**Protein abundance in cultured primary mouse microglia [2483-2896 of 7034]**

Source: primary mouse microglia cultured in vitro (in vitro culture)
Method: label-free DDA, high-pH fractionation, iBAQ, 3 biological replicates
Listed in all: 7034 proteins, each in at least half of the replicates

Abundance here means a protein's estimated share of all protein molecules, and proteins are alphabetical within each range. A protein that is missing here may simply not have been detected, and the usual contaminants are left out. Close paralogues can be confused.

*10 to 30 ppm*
Aacs, Acetoacetyl-CoA synthetase [Q9D2R0]
Aamp, Angio-associated migratory cell protein [J3QN89]
Aarsd1, Alanyl-tRNA editing protein Aarsd1 [Q3THG9]
Abat, 4-aminobutyrate aminotransferase, mitochondrial [P61922]
Abcb7, Iron-sulfur clusters transporter ABCB7, mitochondrial [Q61102]
Abcc3, ATP-binding cassette sub-family C member 3 [B2RX12]
Abcd3, ATP-binding cassette sub-family D member 3 [P55096]
Abhd15, Protein ABHD15 [Q5F2F2]
Acox1, Peroxisomal acyl-coenzyme A oxidase 1 [Q9R0H0]
Acp6, Lysophosphatidic acid phosphatase type 6 [Q8BP40]
Acss1, Acetyl-coenzyme A synthetase 2-like, mitochondrial [Q99NB1]
Adam17, Disintegrin and metalloproteinase domain-containing protein 17 [Q9Z0F8]
Add1, Alpha-adducin [Q9QYC0]
Add3, Gamma-adducin [Q9QYB5]
Afg3l2, Mitochondrial inner membrane m-AAA protease component AFG3L2 [Q8JZQ2]
Agl, Glycogen debranching enzyme [F8VPN4]
Ago2, Protein argonaute-2 [Q8CJG0]
Aim2, Interferon-inducible protein AIM2 [Q91VJ1]
Akr1c13, Aldo-keto reductase family 1 member C13 [Q8VC28]
Akr1e2, 1,5-anhydro-D-fructose reductase [Q9DCT1]
Aldh4a1, Delta-1-pyrroline-5-carboxylate dehydrogenase, mitochondrial [Q8CHT0]
Ampd2, AMP deaminase 2 [Q9DBT5]
Ano10, Anoctamin-10 [Q8BH79]
Aph1a, Gamma-secretase subunit APH-1A [Q8BVF7]
Appl1, DCC-interacting protein 13-alpha [Q8K3H0]
Arfgef2, Brefeldin A-inhibited guanine nucleotide-exchange protein 2 [A2A5R2]
Arhgap9, Rho GTPase activating protein 9 [Q8QZW8]
Arl11, ADP-ribosylation factor-like protein 11 [Q6P3A9]
Arpc1a, Actin-related protein 2/3 complex subunit 1A [Q9R0Q6]
Atad3a, ATPase family AAA domain-containing protein 3A [Q925I1]
Atp7a, Copper-transporting ATPase 1 [Q64430]
Auh, Methylglutaconyl-CoA hydratase, mitochondrial [Q9JLZ3]
Babam1, BRISC and BRCA1-A complex member 1 [Q3UI43]
Bacc1, BPTF-associated chromatin complex component 1 [Q9DCT6]
Bcap29, B-cell receptor-associated protein 29 [Q61334]
Bgn, Biglycan [P28653]
Bnip1, Vesicle transport protein SEC20 [Q6QD59]
Bri3bp, BRI3-binding protein [Q8BXV2]
Brix1, Ribosome biogenesis protein BRX1 homolog [Q9DCA5]
Bzw2, eIF5-mimic protein 1 [Q91VK1]
Ca13, Carbonic anhydrase 13 [Q9D6N1]
Cad, Multifunctional protein CAD [B2RQC6]
Camk2g, Calcium/calmodulin-dependent protein kinase type II subunit gamma [Q923T9]
Ccar2, Cell cycle and apoptosis regulator protein 2 [Q8VDP4]
Ccdc124, Coiled-coil domain-containing protein 124 [Q9D8X2]
Ccdc90b, Coiled-coil domain-containing protein 90B, mitochondrial [Q8C3X2]
Ccn1, CCN family member 1 [P18406]
Ccn2, CCN family member 2 [P29268]
Ccny, Cyclin-Y [Q8BGU5]
Cd300a, CMRF35-like molecule 8 [Q6SJQ0]
Cdk13, Cyclin-dependent kinase 13 [Q69ZA1]
Cdk5rap3, CDK5 regulatory subunit-associated protein 3 [Q99LM2]
Cdk9, Cyclin-dependent kinase 9 [Q99J95]
Cebpb, CCAAT/enhancer-binding protein beta [P28033]
Celf1, CUGBP Elav-like family member 1 [P28659]
Cenpa, Histone H3-like centromeric protein A [O35216]
Cert1, Ceramide transfer protein [Q9EQG9]
Chid1, Chitinase domain-containing protein 1 [Q922Q9]
Chkb, Choline/ethanolamine kinase [O55229]
Ciao1, Probable cytosolic iron-sulfur protein assembly protein CIAO1 [Q99KN2]
Clip1, CAP-Gly domain-containing linker protein 1 [Q922J3]
Cln3, Battenin [Q61124]
Cln5, Bis(monoacylglycero)phosphate synthase CLN5 [Q3UMW8]
Cln8, Protein CLN8 [Q9QUK3]
Cmtm4, CKLF-like MARVEL transmembrane domain-containing protein 4 [Q8CJ61]
Cmtr1, Cap-specific mRNA (nucleoside-2'-O-)-methyltransferase 1 [Q9DBC3]
Cnot1, CCR4-NOT transcription complex subunit 1 [Q6ZQ08]
Cnot3, CCR4-NOT transcription complex subunit 3 [Q8K0V4]
Cnot9, CCR4-NOT transcription complex subunit 9 [Q9JKY0]
Cnrip1, CB1 cannabinoid receptor-interacting protein 1 [Q5M8N0]
Commd4, COMM domain-containing protein 4 [Q9CQ02]
Cops7b, COP9 signalosome complex subunit 7b [Q8BV13]
Cops8, COP9 signalosome complex subunit 8 [Q8VBV7]
Coro2a, Coronin-2A [Q8C0P5]
Cox20, Cytochrome c oxidase assembly protein COX20, mitochondrial [Q9D7J4]
Cpsf3, Cleavage and polyadenylation specificity factor subunit 3 [Q9QXK7]
Crip2, Cysteine-rich protein 2 [Q9DCT8]
Cryab, Alpha-crystallin B chain [P23927]
Cst7, Cystatin-F [O89098]
Ctnnbl1, Beta-catenin-like protein 1 [Q9CWL8]
Cul5, Cullin-5 [Q9D5V5]
Dbt, Lipoamide acyltransferase component of branched-chain alpha-keto acid dehydrogenase complex, mitochondrial [P53395]
Dcaf7, DDB1- and CUL4-associated factor 7 [P61963]
Dcun1d1, DCN1-like protein 1 [Q9QZ73]
Ddah2, Putative hydrolase DDAH2 [Q99LD8]
Ddrgk1, DDRGK domain-containing protein 1 [Q80WW9]
Ddx3y, ATP-dependent RNA helicase DDX3Y [Q62095]
Ddx42, ATP-dependent RNA helicase DDX42 [Q810A7]
Dgkz, Diacylglycerol kinase zeta [Q80UP3]
Dglucy, D-glutamate cyclase, mitochondrial [Q8BH86]
Dhrs3, Short-chain dehydrogenase/reductase 3 [O88876]
Dnajb1, DnaJ homolog subfamily B member 1 [Q9QYJ3]
Dnajb6, DnaJ homolog subfamily B member 6 [O54946]
Dnajc11, DnaJ homolog subfamily C member 11 [Q5U458]
Dnajc19, Mitochondrial import inner membrane translocase subunit TIM14 [Q9CQV7]
Dok1, Docking protein 1 [P97465]
Dpf2, Zinc finger protein ubi-d4 [Q61103]
Dpysl3, Dihydropyrimidinase-related protein 3 [Q62188]
Dtd2, D-aminoacyl-tRNA deacylase 2 [Q8BHA3]
Dtnbp1, Dysbindin [Q91WZ8]
Edc4, Enhancer of mRNA-decapping protein 4 [Q3UJB9]
Eif1ax, Eukaryotic translation initiation factor 1A, X-chromosomal [Q8BMJ3]
Eif2b1, Translation initiation factor eIF2B subunit alpha [Q99LC8]
Eif2b4, Translation initiation factor eIF2B subunit delta [Q61749]
Eif2s3y, Eukaryotic translation initiation factor 2 subunit 3, Y-linked [Q9Z0N2]
Eif3k, Eukaryotic translation initiation factor 3 subunit K [Q9DBZ5]
Elmo2, Engulfment and cell motility protein 2 [Q8BHL5]
Eml2, Echinoderm microtubule-associated protein-like 2 [Q7TNG5]
Eml4, Echinoderm microtubule-associated protein-like 4 [Q3UMY5]
Eno3, Beta-enolase [P21550]
Eral1, GTPase Era, mitochondrial [Q9CZU4]
Erg28, Ergosterol biosynthetic protein 28 homolog [Q9ERY9]
Etv6, Transcription factor ETV6 [P97360]
Evi2b, Protein EVI2B [Q8VD58]
Exoc2, Exocyst complex component 2 [Q9D4H1]
Exosc1, Exosome complex component CSL4 [Q9DAA6]
Exosc3, Exosome complex component RRP40 [Q7TQK4]
F10, Coagulation factor X [O88947]
Fabp7, Fatty acid-binding protein, brain [P51880]
Fadd, FAS-associated death domain protein [Q61160]
Fam136a, Protein FAM136A [Q9CR98]
Fam91a1, Protein FAM91A1 [Q3UVG3]
Fancg, Fanconi anemia group G protein homolog [Q9EQR6]
Fbh1, F-box DNA helicase 1 [Q8K2I9]
Fcgrt, IgG receptor FcRn large subunit p51 [Q61559]
Fermt2, Fermitin family homolog 2 [Q8CIB5]
Fgd2, FYVE, RhoGEF and PH domain-containing protein 2 [Q8BY35]
Fhl1, Four and a half LIM domains protein 1 [P97447]
Flnc, Filamin-C [Q8VHX6]
Fmnl2, Formin-like protein 2 [A2APV2]
Fmr1, Fragile X messenger ribonucleoprotein 1 [P35922]
Fnta, Protein farnesyltransferase/geranylgeranyltransferase type-1 subunit alpha [Q61239]
Frg1, Protein FRG1 [P97376]
FRRS1, Ferric-chelate reductase 1 [Q8K385]
Fuca2, Plasma alpha-L-fucosidase [Q99KR8]
Gabpa, GA-binding protein alpha chain [Q00422]
Galnt2, Polypeptide N-acetylgalactosaminyltransferase 2 [Q6PB93]
Gbp7, Guanylate-binding protein 7 [Q91Z40]
Ggps1, Geranylgeranyl pyrophosphate synthase [Q9WTN0]
Ghitm, Growth hormone-inducible transmembrane protein [Q91VC9]
Git1, ARF GTPase-activating protein GIT1 [Q68FF6]
Gnl1, Guanine nucleotide-binding protein-like 1 [P36916]
Golga5, Golgin subfamily A member 5 [Q9QYE6]
Golph3, Golgi phosphoprotein 3 [Q9CRA5]
Gpd1, Glycerol-3-phosphate dehydrogenase [NAD(+)], cytoplasmic [P13707]
Gripap1, GRIP1-associated protein 1 [Q8VD04]
Gtf2b, Transcription initiation factor IIB [P62915]
Gtf2f1, General transcription factor IIF subunit 1 [Q3THK3]
Gtpbp4, GTP-binding protein 4 [Q99ME9]
Gys1, Glycogen [starch] synthase, muscle [Q9Z1E4]
Hdac2, Histone deacetylase 2 [P70288]
Herc4, Probable E3 ubiquitin-protein ligase HERC4 [Q6PAV2]
Hexim1, Protein HEXIM1 [Q8R409]
Hmbs, Porphobilinogen deaminase [P22907]
Hnmt, Histamine N-methyltransferase [Q91VF2]
Hspa14, Heat shock 70 kDa protein 14 [Q99M31]
Hspbp1, Hsp70-binding protein 1 [Q99P31]
Hypk, Huntingtin-interacting protein K [Q9CR41]
Ifih1, Interferon-induced helicase C domain-containing protein 1 [Q8R5F7]
Igsf6, Immunoglobulin superfamily member 6 [P0C6B7]
Ikbkg, NF-kappa-B essential modulator [O88522]
Inf2, Inverted formin-2 [Q0GNC1]
Ipo4, Importin-4 [Q8VI75]
Iqgap2, Ras GTPase-activating-like protein IQGAP2 [Q3UQ44]
Iscu, Iron-sulfur cluster assembly enzyme ISCU [Q9D7P6]
Itm2c, Integral membrane protein 2C [Q91VK4]
Itsn2, Intersectin-2 [Q9Z0R6]
Jpt1, Jupiter microtubule associated homolog 1 [P97825]
Jup, Junction plakoglobin [Q02257]
Kdm1a, Lysine-specific histone demethylase 1A [Q6ZQ88]
Kdsr, 3-ketodihydrosphingosine reductase [Q6GV12]
Kidins220, Kinase D-interacting substrate of 220 kDa [A0A1Y7VME9]
Kpna1, Importin subunit alpha-5 [Q60960]
Larp4b, La-related protein 4B [Q6A0A2]
Lcn2, Neutrophil gelatinase-associated lipocalin [P11672]
Leprot, Leptin receptor gene-related protein [O89013]
Llph, Protein LLP homolog [Q9D945]
Lman2l, VIP36-like protein [P59481]
Lmbrd1, Lysosomal cobalamin transport escort protein LMBD1 [Q8K0B2]
Lmf1, Lipase maturation factor 1 [Q3U3R4]
Lrch1, Leucine-rich repeat and calponin homology domain-containing protein 1 [P62046]
Lrrc58, Leucine-rich repeat-containing protein 58 [Q3UGP9]
Luc7l3, Luc7-like protein 3 [Q5SUF2]
Macrod1, ADP-ribose glycohydrolase MACROD1 [Q922B1]
Man1c1, alpha-1,2-Mannosidase [Q6NXK9]
Manba, Beta-mannosidase [Q8K2I4]
Map2k6, Dual specificity mitogen-activated protein kinase kinase 6 [P70236]
Mapk9, Mitogen-activated protein kinase 9 [Q9WTU6]
Marchf5, E3 ubiquitin-protein ligase MARCHF5 [Q3KNM2]
Mark2, Serine/threonine-protein kinase MARK2 [Q05512]
Mcrip1, Mapk-regulated corepressor-interacting protein 1 [Q3UGS4]
Mcu, Calcium uniporter protein, mitochondrial [Q3UMR5]
Mcur1, Mitochondrial calcium uniporter regulator 1 [Q9CXD6]
Me2, NAD-dependent malic enzyme, mitochondrial [Q99KE1]
Mef2a, Myocyte-specific enhancer factor 2A [Q60929]
Mertk, Tyrosine-protein kinase Mer [Q60805]
Mfsd1, Lysosomal dipeptide transporter MFSD1 [Q9DC37]
Mfsd10, Major facilitator superfamily domain-containing protein 10 [Q9D2V8]
Mms19, MMS19 nucleotide excision repair protein homolog [Q9D071]
Mon2, Protein MON2 homolog [Q80TL7]
Morf4l1, Mortality factor 4-like protein 1 [P60762]
Mospd2, Motile sperm domain-containing protein 2 [Q9CWP6]
Mri1, Methylthioribose-1-phosphate isomerase [Q9CQT1]
Mrpl13, Large ribosomal subunit protein uL13m [Q9D1P0]
Mrpl14, Large ribosomal subunit protein uL14m [Q9D1I6]
Mrpl21, Large ribosomal subunit protein bL21m [Q9D1N9]
Mrpl43, Large ribosomal subunit protein mL43 [Q99N89]
Mrpl46, Large ribosomal subunit protein mL46 [Q9EQI8]
Mrps27, Small ribosomal subunit protein mS27 [Q8BK72]
Mrps28, Small ribosomal subunit protein bS1m [Q9CY16]
Mrps6, Small ribosomal subunit protein bS6m [P58064]
Mtatp8, ATP synthase F(0) complex subunit 8 [P03930]
Mthfs, 5-formyltetrahydrofolate cyclo-ligase [Q9D110]
Mtmr6, Phosphatidylinositol-3,5-bisphosphate 3-phosphatase MTMR6 [Q8VE11]
Mtmr9, Myotubularin-related protein 9 [Q9Z2D0]
Mtnd5, NADH-ubiquinone oxidoreductase chain 5 [P03921]
Mtrex, Exosome RNA helicase MTR4 [Q9CZU3]
Mvd, Diphosphomevalonate decarboxylase [Q99JF5]
Myl9, Myosin regulatory light polypeptide 9 [Q9CQ19]
Myo1b, Unconventional myosin-Ib [P46735]
Naa25, N-alpha-acetyltransferase 25, NatB auxiliary subunit [Q8BWZ3]
Naaa, N-acylethanolamine-hydrolyzing acid amidase [Q9D7V9]
Nbea, Neurobeachin [Q9EPN1]
Ncbp1, Nuclear cap-binding protein subunit 1 [Q3UYV9]
Ndrg2, Protein NDRG2 [Q9QYG0]
Ndrg3, Protein NDRG3 [Q9QYF9]
Ndufa11, NADH dehydrogenase [ubiquinone] 1 alpha subcomplex subunit 11 [Q9D8B4]
Ndufb6, NADH dehydrogenase [ubiquinone] 1 beta subcomplex subunit 6 [Q3UIU2]
Ndufs6, NADH dehydrogenase [ubiquinone] iron-sulfur protein 6, mitochondrial [P52503]
Ndufs8, NADH dehydrogenase [ubiquinone] iron-sulfur protein 8, mitochondrial [Q8K3J1]
Necap1, Adaptin ear-binding coat-associated protein 1 [Q9CR95]
Nek9, Serine/threonine-protein kinase Nek9 [Q8K1R7]
Neu1, Sialidase-1 [O35657]
Nip7, 60S ribosome subunit biogenesis protein NIP7 homolog [Q9CXK8]
Nisch, Nischarin [Q80TM9]
Nop2, 28S rRNA (cytosine-C(5))-methyltransferase [Q922K7]
Nrp1, Neuropilin-1 [P97333]
Numb, Protein numb homolog [Q9QZS3]
Nup155, Nuclear pore complex protein Nup155 [Q99P88]
Nup37, Nucleoporin Nup37 [Q9CWU9]
Nup54, Nuclear pore complex protein Nup54 [Q8BTS4]
Opa3, Optic atrophy 3 protein homolog [Q505D7]
Oplah, 5-oxoprolinase [Q8K010]
Os9, Protein OS-9 [Q8K2C7]
Osgep, tRNA N6-adenosine threonylcarbamoyltransferase [Q8BWU5]
Otulin, Ubiquitin thioesterase otulin [Q3UCV8]
Pacc1, Proton-activated chloride channel [Q9D771]
Pawr, PRKC apoptosis WT1 regulator protein [Q925B0]
Pcyox1l, Prenylcysteine oxidase 1-like [Q8C7K6]
Pcyt1a, Choline-phosphate cytidylyltransferase A [P49586]
Pde12, 2',5'-phosphodiesterase 12 [Q3TIU4]
Pde3b, cGMP-inhibited 3',5'-cyclic phosphodiesterase 3B [Q61409]
Pdhx, Pyruvate dehydrogenase protein X component, mitochondrial [Q8BKZ9]
Pecr, Peroxisomal trans-2-enoyl-CoA reductase [Q99MZ7]
Pex11b, Peroxisomal membrane protein 11B [Q9Z210]
Pgap2, Acyltransferase PGAP2 [Q3TQR0]
Pggt1b, Geranylgeranyl transferase type-1 subunit beta [Q8BUY9]
Pgls, 6-phosphogluconolactonase [Q9CQ60]
Pgm2l1, Glucose 1,6-bisphosphate synthase [Q8CAA7]
Pgpep1, Pyroglutamyl-peptidase 1 [Q9ESW8]
Pigk, GPI-anchor transamidase [Q9CXY9]
Pigu, GPI-anchor transamidase component PIGU [Q8K358]
Pip4p2, Type 2 phosphatidylinositol 4,5-bisphosphate 4-phosphatase [Q9CZX7]
Pip5k1c, Phosphatidylinositol 4-phosphate 5-kinase type-1 gamma [O70161]
Pitpnc1, Cytoplasmic phosphatidylinositol transfer protein 1 [Q8K4R4]
Pkp4, Plakophilin-4 [Q68FH0]
Plekhf2, Pleckstrin homology domain-containing family F member 2 [Q91WB4]
Plrg1, Pleiotropic regulator 1 [Q922V4]
Pml, Protein PML [Q60953]
Pnn, Pinin [O35691]
Pnpt1, Polyribonucleotide nucleotidyltransferase 1, mitochondrial [Q8K1R3]
Pofut1, GDP-fucose protein O-fucosyltransferase 1 [Q91ZW2]
Ppcs, Phosphopantothenate--cysteine ligase [Q8VDG5]
Ppp1r8, Nuclear inhibitor of protein phosphatase 1 [Q8R3G1]
Ppp2r5a, Serine/threonine-protein phosphatase 2A 56 kDa regulatory subunit alpha isoform [Q6PD03]
Ppp2r5e, Serine/threonine-protein phosphatase 2A 56 kDa regulatory subunit epsilon isoform [Q61151]
Ppp4r3a, Serine/threonine-protein phosphatase 4 regulatory subunit 3A [Q6P2K6]
Pqbp1, Polyglutamine-binding protein 1 [Q91VJ5]
Prkab1, 5'-AMP-activated protein kinase subunit beta-1 [Q9R078]
Prorsd1, Prolyl-tRNA synthetase associated domain-containing protein 1 [Q9D820]
Prpf3, U4/U6 small nuclear ribonucleoprotein Prp3 [Q922U1]
Prpf31, U4/U6 small nuclear ribonucleoprotein Prp31 [Q8CCF0]
Prpf38a, Pre-mRNA-splicing factor 38A [Q4FK66]
Prpf4, U4/U6 small nuclear ribonucleoprotein Prp4 [Q9DAW6]
Prpf6, Pre-mRNA-processing factor 6 [Q91YR7]
Prrc2c, Protein PRRC2C [Q3TLH4]
Prune1, Exopolyphosphatase PRUNE1 [Q8BIW1]
Psmg1, Proteasome assembly chaperone 1 [Q9JK23]
Psph, Phosphoserine phosphatase [Q99LS3]
Ptgfrn, Prostaglandin F2 receptor negative regulator [Q9WV91]
Ptgs2, Prostaglandin G/H synthase 2 [Q05769]
Ptpmt1, Phosphatidylglycerophosphatase and protein-tyrosine phosphatase 1 [Q66GT5]
Ptpn12, Tyrosine-protein phosphatase non-receptor type 12 [P35831]
Ptpre, Receptor-type tyrosine-protein phosphatase epsilon [P49446]
Q91WE4, UPF0729 protein C18orf32 homolog
Rab22a, Ras-related protein Rab-22A [P35285]
Rab24, Ras-related protein Rab-24 [P35290]
Rab34, Ras-related protein Rab-34 [Q64008]
Rabggta, Geranylgeranyl transferase type-2 subunit alpha [Q9JHK4]
Raf1, RAF proto-oncogene serine/threonine-protein kinase [Q99N57]
Rasa3, Ras GTPase-activating protein 3 [Q60790]
Rbm12, RNA-binding protein 12 [Q8R4X3]
Rel, Proto-oncogene c-Rel [P15307]
Rhot1, Mitochondrial Rho GTPase 1 [Q8BG51]
Rmdn3, Regulator of microtubule dynamics protein 3 [Q3UJU9]
Rpia, Ribose-5-phosphate isomerase [P47968]
Rpl37, Large ribosomal subunit protein eL37 [Q9D823]
Rpp30, Ribonuclease P protein subunit p30 [O88796]
S1pr1, Sphingosine 1-phosphate receptor 1 [O08530]
Safb, Scaffold attachment factor B1 [D3YXK2]
Saraf, Store-operated calcium entry-associated regulatory factor [Q8R3Q0]
Sart1, U4/U6.U5 tri-snRNP-associated protein 1 [Q9Z315]
Scyl1, N-terminal kinase-like protein [Q9EQC5]
Scyl2, SCY1-like protein 2 [Q8CFE4]
Sdf2, Stromal cell-derived factor 2 [Q9DCT5]
Sec24a, Protein transport protein Sec24A [Q3U2P1]
Sec24d, SEC24 homolog D, COPII coat complex component [Q6NXL1]
Setd3, Actin-histidine N-methyltransferase [Q91WC0]
Sh3bgrl, Adapter Sh3bgrl [Q9JJU8]
Sil1, Nucleotide exchange factor SIL1 [Q9EPK6]
Slc27a1, Long-chain fatty acid transport protein 1 [Q60714]
Slc27a4, Long-chain fatty acid transport protein 4 [Q91VE0]
Slc33a1, Acetyl-coenzyme A transporter 1 [Q99J27]
Slc35b2, Adenosine 3'-phospho 5'-phosphosulfate transporter 1 [Q91ZN5]
Slc4a8, Electroneutral sodium bicarbonate exchanger 1 [Q8JZR6]
Slc66a3, Solute carrier family 66 member 3 [Q8C6U2]
Slc7a7, Y+L amino acid transporter 1 [Q9Z1K8]
Slfn5, Schlafen family member 5 [Q8CBA2]
Smarcb1, SWI/SNF-related matrix-associated actin-dependent regulator of chromatin subfamily B member 1 [Q9Z0H3]
Snx8, Sorting nexin-8 [Q8CFD4]
Sp100, Nuclear autoantigen Sp-100 [O35892]
Sp110, Sp110 nuclear body protein [Q8BVK9]
Spart, Spartin [Q8R1X6]
Spata13, Spermatogenesis-associated protein 13 [Q5DU57]
Spns1, Protein spinster homolog 1 [Q8R0G7]
Spryd4, SPRY domain-containing protein 4 [Q91WK1]
Sptlc1, Serine palmitoyltransferase 1 [O35704]
Sra1, Steroid receptor RNA activator 1 [Q80VJ2]
Srrm1, Serine/arginine repetitive matrix protein 1 [Q52KI8]
Ssu72, RNA polymerase II subunit A C-terminal domain phosphatase SSU72 [Q9CY97]
Stab1, Stabilin-1 [Q8R4Y4]
Stam, Signal transducing adapter molecule 1 [P70297]
Stard3nl, STARD3 N-terminal-like protein [Q9DCI3]
Stat5b, Signal transducer and activator of transcription 5B [P42232]
Stk3, Serine/threonine-protein kinase 3 [Q9JI10]
Strn4, Striatin-4 [P58404]
Stx1a, Syntaxin-1A [O35526]
Surf6, Surfeit locus protein 6 [P70279]
Synj1, Synaptojanin-1 [Q8CHC4]
Synj2bp, Synaptojanin-2-binding protein [Q9D6K5]
Tango2, Transport and Golgi organization 2 homolog [P54797]
Tbcd, Tubulin-specific chaperone D [Q8BYA0]
Tbk1, Serine/threonine-protein kinase TBK1 [Q9WUN2]
Tbl1x, F-box-like/WD repeat-containing protein TBL1X [Q9QXE7]
Tbl2, Transducin beta-like protein 2 [Q9R099]
Tfam, Transcription factor A, mitochondrial [P40630]
Thbs1, Thrombospondin-1 [P35441]
Themis2, Protein THEMIS2 [Q91YX0]
Thyn1, Thymocyte nuclear protein 1 [Q91YJ3]
Tmcc3, Transmembrane and coiled-coil domain protein 3 [Q8R310]
Tmed3, Transmembrane emp24 domain-containing protein 3 [Q78IS1]
Tmem106b, Transmembrane protein 106B [Q80X71]
Tmem126a, Transmembrane protein 126A [Q9D8Y1]
Tmem208, Transmembrane protein 208 [Q9CR96]
Tmem41b, Transmembrane protein 41B [Q8K1A5]
Tmem50a, Transmembrane protein 50A [Q9CXL1]
Tmem97, Sigma intracellular receptor 2 [Q8VD00]
Tmsb10, Thymosin beta-10 [Q6ZWY8]
Tmx2, Thioredoxin-related transmembrane protein 2 [Q9D710]
Tnpo3, Transportin-3 [Q6P2B1]
Top2b, DNA topoisomerase 2-beta [Q64511]
Tpbgl, Trophoblast glycoprotein-like [Q8C013]
Tradd, Tumor necrosis factor receptor type 1-associated DEATH domain protein [Q3U0V2]
Trappc11, Trafficking protein particle complex subunit 11 [B2RXC1]
Trappc12, Trafficking protein particle complex subunit 12 [Q8K2L8]
Trappc3, Trafficking protein particle complex subunit 3 [O55013]
Trem2, Triggering receptor expressed on myeloid cells 2 [Q99NH8]
Trim14, Tripartite motif-containing protein 14 [Q8BVW3]
Tsc22d4, TSC22 domain family protein 4 [Q9EQN3]
Ttc1, Tetratricopeptide repeat protein 1 [Q91Z38]
Ttc9c, Tetratricopeptide repeat protein 9C [Q810A3]
Tuba1c, Tubulin alpha-1C chain [P68373]
Txnrd2, Thioredoxin reductase 2, mitochondrial [Q9JLT4]
U2surp, U2 snRNP-associated SURP motif-containing protein [Q6NV83]
Ube2g1, Ubiquitin-conjugating enzyme E2 G1 [P62254]
Ublcp1, Ubiquitin-like domain-containing CTD phosphatase 1 [Q8BGR9]
Ubr4, E3 ubiquitin-protein ligase UBR4 [A2AN08]
Ubxn6, UBX domain-containing protein 6 [Q99PL6]
Uck1, Uridine-cytidine kinase 1 [P52623]
Ufl1, E3 UFM1-protein ligase 1 [Q8CCJ3]
Ugdh, UDP-glucose 6-dehydrogenase [O70475]
Usp15, Ubiquitin carboxyl-terminal hydrolase 15 [Q8R5H1]
Usp4, Ubiquitin carboxyl-terminal hydrolase 4 [P35123]
Utp23, rRNA-processing protein UTP23 homolog [Q9CX11]
Vamp2, Vesicle-associated membrane protein 2 [P63044]
Vkorc1l1, Vitamin K epoxide reductase complex subunit 1-like protein 1 [Q6TEK5]
Vmp1, Vacuole membrane protein 1 [Q99KU0]
Vnn1, Pantetheinase [Q9Z0K8]
Vps51, Vacuolar protein sorting-associated protein 51 homolog [Q3UVL4]
Vps53, Vacuolar protein sorting-associated protein 53 homolog [Q8CCB4]
Vsir, V-type immunoglobulin domain-containing suppressor of T-cell activation [Q9D659]
Vti1a, Vesicle transport through interaction with t-SNAREs homolog 1A [O89116]
Wbp11, WW domain-binding protein 11 [Q923D5]
Wdr18, WD repeat-containing protein 18 [Q4VBE8]
Wdr26, WD repeat-containing protein 26 [Q8C6G8]
Wdr77, Methylosome protein WDR77 [Q99J09]
Wnk1, Serine/threonine-protein kinase WNK1 [P83741]
Xrn2, 5'-3' exoribonuclease 2 [Q9DBR1]
Yipf4, Protein YIPF4 [Q8C407]
Ypel5, Protein yippee-like 5 [P62700]
Ythdf2, YTH domain-containing family protein 2 [Q91YT7]
Znf512, Zinc finger protein 512 [Q69Z99]
Znf593, Zinc finger protein 593 [Q9DB42]
Zranb2, Zinc finger Ran-binding domain-containing protein 2 [Q9R020]